## ARPC2 (Arp2/3 complex 34 kDa subunit) in Macaca mulatta

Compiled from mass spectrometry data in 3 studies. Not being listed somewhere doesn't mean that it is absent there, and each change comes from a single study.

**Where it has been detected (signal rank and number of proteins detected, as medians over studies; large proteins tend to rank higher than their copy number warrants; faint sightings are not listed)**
- spleen | no. 200 of 6400 (1 study)
- stomach | no. 280 of 6600 (1 study)
- hippocampus | no. 380 of 5800 (1 study)
- cecum | no. 450 of 6500 (1 study)
- thymus | no. 510 of 6800 (1 study)
- lung | no. 490 of 6200 (1 study)
- frontal pole | no. 510 of 6000 (1 study)
- femoral artery | no. 390 of 3500 (1 study)
- aortic arch | no. 460 of 4800 (1 study)
- ileocecum | no. 500 of 5300 (1 study)
- supramarginal gyrus | no. 540 of 6200 (1 study)
- carotid artery | no. 500 of 4500 (1 study)
- superior temporal gyrus | no. 620 of 6000 (1 study)
- hypothalamus | no. 670 of 6100 (1 study)
- adrenal gland | no. 750 of 7100 (1 study)
- duodenum | no. 690 of 5900 (1 study)
- skin of back | no. 670 of 5300 (1 study)
- thyroid gland | no. 680 of 5000 (1 study)
- uterus | no. 700 of 4800 (1 study)
- femoral vein | no. 590 of 3300 (1 study)
- pancreas | no. 760 of 5300 (1 study)
- pituitary gland | no. 910 of 7200 (1 study)
- fallopian tube | no. 930 of 6400 (1 study)
- kidney | no. 930 of 5900 (1 study)
- ovary | no. 840 of 4400 (1 study)
- facial skin | no. 770 of 3400 (1 study)
- dorsolateral prefrontal cortex | no. 470 of 1100 (1 study)
- liver | no. 1000 of 4900 (1 study)
- entorhinal cortex | no. 520 of 1300 (1 study)
- seminal plasma | no. 730 of 1600 (1 study)
- primary visual cortex | no. 720 of 1200 (1 study)
- heart | no. 1500 of 3300 (1 study)